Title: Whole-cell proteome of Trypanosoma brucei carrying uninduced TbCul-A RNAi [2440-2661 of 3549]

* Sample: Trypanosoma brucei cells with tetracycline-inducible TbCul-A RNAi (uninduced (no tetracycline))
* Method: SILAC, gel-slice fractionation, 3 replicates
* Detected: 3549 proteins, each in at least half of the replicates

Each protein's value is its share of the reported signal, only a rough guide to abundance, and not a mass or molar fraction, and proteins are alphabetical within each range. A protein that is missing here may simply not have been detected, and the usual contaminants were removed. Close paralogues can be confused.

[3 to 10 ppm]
Inactive S-adenosylmethionine decarboxylase prozyme (A5HNV6); REH2-associated factor 2 (H2F2); C2 domain-containing protein (Tb11.01.2730); Uncharacterized protein (Tb11.0350); retrotransposon hot spot protein (RHS, pseudogene), putative (Tb11.1810b); Calcineurin-like phosphoesterase domain-containing protein (Tb927.1.1050); Uncharacterized protein (TB927.1.1540); CSD domain-containing protein (TB927.1.4410); DNA-directed RNA polymerase III, putative,RNA polymerase subunit, putative (RPC128) (TB927.1.540); Uncharacterized protein (TB927.1.690); Metal-binding domain-containing protein (TB927.1.750); hypothetical protein, conserved (Tb927.10.10620); hypothetical protein, conserved (Tb927.10.11330); hypothetical protein, conserved (Tb927.10.11510); hypothetical protein, conserved (Tb927.10.11610); hypothetical protein, conserved (Tb927.10.11660); 33 kDa inner dynein arm light chain, axonemal, putative,dynein light chain, putative (Tb927.10.11800); mitochondrial RNA binding protein (MRB11870) (Tb927.10.11870); hypothetical protein, conserved (Tb927.10.12860); vacuolar protein sorting complex subunit, putative,Vps16, putative (Tb927.10.13020); calpain-like cysteine peptidase, putative,cysteine peptidase, Clan CA, family C2, putative (Tb927.10.13030); transporter, putative (Tb927.10.14090); hypothetical protein, conserved (Tb927.10.14650); ribosome biogenesis protein, putative (Tb927.10.14680); dynein light chain, putative (Tb927.10.15580); hypothetical protein, conserved (Tb927.10.15640); ATP-dependent DEAD/H RNA helicase, putative (Tb927.10.1720); hypothetical protein, conserved (Tb927.10.1730); hypothetical protein, conserved (Tb927.10.1960).
hypothetical protein, conserved (Tb927.10.260); hypothetical protein, conserved (Tb927.10.2760); hypothetical protein, conserved (Tb927.10.3040); protein kinase, putative (Tb927.10.3230); hypothetical protein, conserved (Tb927.10.3810); hypothetical protein, conserved (Tb927.10.4010); ADP-ribosylation factor-like 2, arl2 (ARL2) (Tb927.10.4250); phosphatidylinositol-4-phosphate 5-kinase, putative (Tb927.10.4770); GPI transamidase component Tta2 (TTA2) (Tb927.10.5080); hypothetical protein, conserved (Tb927.10.5540); short-chain dehydrogenase, putative (Tb927.10.6870); hypothetical protein, conserved (Tb927.10.6990); hypothetical protein, conserved (Tb927.10.710); hypothetical protein (Tb927.10.7770); hypothetical protein, conserved (Tb927.10.7960); hypothetical protein, conserved (Tb927.10.8140); hypothetical protein, conserved (Tb927.10.8960); selenophosphate synthetase, putative (SPS2) (Tb927.10.9410); mitochondrial intermediate peptidase, putative,metallo-peptidase, Clan MA(E) Family M3 (Tb927.10.9820); hypothetical protein, conserved (Tb927.10.9990); hypothetical protein, conserved (Tb927.11.10260); golgi SNARE protein-like,GOLGI SNAP receptor complex member, putative (Tb927.11.10270); phosphoglycerate mutase family member 5, putative (Tb927.11.10340); glycosyl hydrolase-like protein (Tb927.11.10370); hypothetical protein, conserved (Tb927.11.10380); UDP-N-acetylglucosamine-dolichyl-phosphate N-acetylglucosaminephosphotransferase, putative (Tb927.11.10450); histone acetyltransferase, putative (HAT2) (Tb927.11.11530); hypothetical protein, conserved (Tb927.11.12050); hypothetical protein, conserved (Tb927.11.1220).
hypothetical protein, conserved (Tb927.11.12590); hypothetical protein, conserved (Tb927.11.12840); centrin, putative (Tb927.11.13900); cyclin 2,G1 cyclin (CYC2) (Tb927.11.14080); mitochondrial carrier protein (MCP2) (Tb927.11.14360); hypothetical protein, conserved (Tb927.11.14450); hypothetical protein, conserved (Tb927.11.14920); hypothetical protein, conserved (Tb927.11.14990); mitochondrial RNA binding complex 1 subunit,NUDIX hydrolase, conserved (Tb927.11.15640); tubulin binding cofactor A, putative (Tb927.11.16150); hypothetical protein, conserved (Tb927.11.16380); cyclin dependent kinases regulatory subunit, putative (CKS1) (Tb927.11.16390); enolase, putative (Tb927.11.16410); hypothetical protein, conserved (Tb927.11.17010); hypothetical protein, conserved (Tb927.11.2340); hypothetical protein, conserved (Tb927.11.2410); hypothetical protein, conserved (Tb927.11.2440); hypothetical protein, conserved (Tb927.11.2510); hypothetical protein, conserved (Tb927.11.2600); hypothetical protein, conserved (p166) (Tb927.11.3290); hypothetical protein, conserved (Tb927.11.3480); N(2), N(2)-dimethylguanosine tRNA methyltransferase, putative (Tb927.11.3890); glycosyltransferase family-like protein, putative (Tb927.11.3900); predicted WD40 repeat protein (Tb927.11.460); hypothetical protein, conserved (Tb927.11.6190); hypothetical protein, conserved (Tb927.11.6920); pantothenate kinase subunit, putative (Tb927.11.7290); hypothetical protein, conserved (Tb927.11.7800); hypothetical protein, conserved (Tb927.11.9290).
NUDIX hydrolase, conserved (Tb927.11.9810); protein kinase, putative (Tb927.2.1820); hypothetical protein, conserved (Tb927.2.1850); small GTP-binding protein RAB6, putative (Tb927.2.2130); casein kinase II, alpha chain (CK2A2) (Tb927.2.2430); RNA-editing complex protein,KREPA1 (KREPA1) (Tb927.2.2470); hypothetical protein (Tb927.2.3340); D-alanyl-glycyl endopeptidase-like protein,cysteine peptidase, Clan CA, family C51, putative (Tb927.2.3440); GTP-binding elongation factor Tu family, putative (Tb927.2.3620); hypothetical protein, conserved (Tb927.2.4160); FtsJ cell division protein, putative (Tb927.2.4550); trans-sialidase, putative (Tb927.2.5280); hypothetical protein, conserved (Tb927.2.5950); DNA polymerase delta subunit 2, putative (Tb927.3.1130); hypothetical protein, conserved (Tb927.3.1150); chaperone protein DNAj, putative (Tb927.3.1430); hypothetical protein, conserved (Tb927.3.1600); hypothetical protein, conserved (Tb927.3.1620); U6 snRNA-associated Sm-like protein LSm8p (TbLSm8) (Tb927.3.1780); hypothetical protein, conserved (Tb927.3.1970); hypothetical protein, conserved (Tb927.3.3030); hypothetical protein, conserved (Tb927.3.3150); hypothetical protein, conserved (Tb927.3.3230); hypothetical protein, conserved (Tb927.3.3460); hypothetical protein, conserved (Tb927.3.4410); LETM1 and EF-hand domain-containing protein 1, putative (Tb927.3.4920); spliceosome-associated protein 49, putative (DRBD1) (Tb927.3.5280); hypothetical protein, conserved (Tb927.3.880); protein transport protein Sec61 gamma subunit, putative (Tb927.3.960).
hypothetical protein, conserved (Tb927.4.1190); hypothetical protein, conserved (Tb927.4.1380); hypothetical protein, conserved (Tb927.4.1710); protein kinase, putative,eukaryotic translation initiation factor 2-alpha kinase precursor, putative (Tb927.4.2500); hydroxymethylglutaryl-CoA synthase, putative (Tb927.4.2700); hypothetical protein, conserved (Tb927.4.2890); hypothetical protein, conserved (Tb927.4.3040); hypothetical protein, conserved (Tb927.4.330); hypothetical protein, conserved (Tb927.4.3600); hypothetical protein, conserved (Tb927.4.3670); glycosomal transporter (GAT1) (GAT1) (Tb927.4.4050); hypothetical protein, conserved (Tb927.4.4190); tousled-like kinase I (TLK1) (Tb927.4.5180); hypothetical protein, conserved (Tb927.4.620); hypothetical protein, conserved (Tb927.4.730); hypothetical protein, conserved (Tb927.4.850); hypothetical protein, conserved (Tb927.4.860); hypothetical protein, conserved (Tb927.5.1840); metalloprotease, putative (Tb927.5.1870); hypothetical protein, conserved (Tb927.5.2270); hypothetical protein, conserved (Tb927.5.2680); unspecified product (Tb927.5.300b); expression site-associated gene (ESAG) protein, putative,expression site-associated gene 5 (ESAG5) protein, putative (Tb927.5.340); hypothetical protein, conserved (Tb927.5.4410); hypothetical protein, conserved (Tb927.6.1070); translation initiation factor EIF-2b alpha subunit, putative,eIF-2B GDP-GTP exchange factor (Tb927.6.1280); leucine-rich repeat protein (LRRP), putative (Tb927.6.1550); U3/U14 snoRNA-associated small subunit rRNA processing protein, putative (Tb927.6.1900); leucine-rich repeat protein (LRRP), putative (Tb927.6.1940).
hypothetical protein, conserved (Tb927.6.2440); fatty acid desaturase, putative,sphingolipid delta 4 desaturase, putative (Tb927.6.3000); hypothetical protein, conserved (Tb927.6.3020); hypothetical protein, conserved (Tb927.6.3030); hypothetical protein, conserved (Tb927.6.3210); GTPase activating protein, putative (Tb927.6.4120); hypothetical protein, conserved (Tb927.6.4260); hypothetical protein, conserved (Tb927.6.4750); DNA ligase I, putative (Tb927.6.4780); ATP-dependent DEAH-box RNA helicase, putative (Tb927.6.740); hypothetical protein, conserved (Tb927.7.1380); RNA-binding protein, putative (RBSR2) (Tb927.7.1390); hypothetical protein,zinc finger protein family member, putative (ZC3H18) (Tb927.7.2140); hypothetical protein, conserved (Tb927.7.2320); ubiquitin-conjugating enzyme E2, putative,ubiquitin carrier protein, putative,ubiquitin-protein ligase, putative (Tb927.7.2540); hypothetical protein, conserved (Tb927.7.2720); protein kinase, putative (Tb927.7.2750); hypothetical protein, conserved (Tb927.7.3070); expression site-associated gene (ESAG) protein, putative,expression site-associated gene 7 (ESAG7) protein, putative (Tb927.7.3260); hypothetical protein, conserved (Tb927.7.4510); hypothetical protein, conserved (Tb927.7.4810); hypothetical protein, conserved (Tb927.7.4820); hypothetical protein, conserved (Tb927.7.5690); Nuclear Dbf2-related kinase (PK53) (Tb927.7.5770); hypothetical protein, conserved (Tb927.7.590); hypothetical protein, conserved (Tb927.7.7140); RNA-binding protein, putative (Tb927.7.7280); thymine-7-hydroxylase, putative (TLP7) (Tb927.7.7500); telomerase-associated protein, putative (Tb927.7.830).
NPAPL (NPAPL) (Tb927.8.1090); hypothetical protein, conserved (Tb927.8.1140); hypothetical protein, conserved (pseudogene) (Tb927.8.1220); hypothetical protein, conserved (Tb927.8.1290); hypothetical protein, conserved (Tb927.8.1320); hypothetical protein, conserved (Tb927.8.1360); Anamorsin homolog (Tb927.8.1750); hypothetical protein, conserved (Tb927.8.1980); hypothetical protein, conserved (Tb927.8.2040); mitochondrial DNA primase (PRI1) (Tb927.8.2550); hypothetical protein, conserved (Tb927.8.2570); hypothetical protein, conserved (Tb927.8.3680); hypothetical protein, conserved (Tb927.8.3780); hypothetical protein, conserved (Tb927.8.4660); U6 snRNA-associated sm-like protein Lsm2 (LSm2) (Tb927.8.5180); hypothetical protein, conserved (Tb927.8.560); hypothetical protein, conserved (Tb927.8.6620); Uncharacterized protein Tb927.8.680, mitochondrial (Tb927.8.680); p-nitrophenylphosphatase, putative (Tb927.8.7510); 3,2-trans-enoyl-CoA isomerase, mitochondrial precursor, putative (Tb927.8.7530); hypothetical protein, conserved (Tb927.8.7760); mitochondrial RNA binding protein 1, putative (MRB8170) (Tb927.8.8170); chaperone protein DNAj, putative (Tb927.8.8310); 3-demethylubiquinone-9 3-methyltransferase, putative (Tb927.9.10580); cyclophilin type peptidyl-prolyl cis-trans isomerase, putative (PPIase) (Tb927.9.11740); hypothetical protein, conserved (Tb927.9.11800); hypothetical protein, conserved (Tb927.9.11840); hypothetical protein, conserved (Tb927.9.12340); hypothetical protein, conserved (Tb927.9.12870).
hypothetical protein, conserved (Tb927.9.13460); rRNA processing protein, putative (Tb927.9.15060); 60S ribosomal protein L38, putative (Tb927.9.2020); hypothetical protein, conserved (Tb927.9.2400); nucleolar protein (NOP66) (Tb927.9.2490); deoxyhypusine hydroxylase, putative (Tb927.9.2580); hypothetical protein, conserved (Tb927.9.3580); hypothetical protein, conserved (Tb927.9.4290); GTPase activating protein, putative (Tb927.9.4370); DNA-damage inducible protein DDI1-like protein (Tb927.9.4390); condensin subunit 1, putative (Tb927.9.4900); general transcription factor IIB (Tb927.9.5710); hypothetical protein, conserved (Tb927.9.6010); ABC transporter, putative (Tb927.9.6310); hypothetical protein, conserved (Tb927.9.7690); tRNA nucleotidyltransferase, putative (Tb927.9.8780); ribosome-interacting GTPase 2, putative (Tb927.9.9020); tRNA (guanine-N(7)-)-methyltransferase, putative,methyltransferase, putative (Tb927.9.9120); hypothetical protein, conserved (Tb927.9.9730).